# KRT32 (Keratin, type I cuticular Ha2), Homo sapiens

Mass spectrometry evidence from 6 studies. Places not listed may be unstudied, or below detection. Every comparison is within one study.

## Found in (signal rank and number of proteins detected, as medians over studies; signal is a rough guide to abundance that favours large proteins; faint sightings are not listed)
* hair shaft — #13 of 440 (3 studies, 12 to 21)
* hair — #20 of 340 (2 studies, 12 to 27)
* melanoma — #4100 of 7300 (1 study)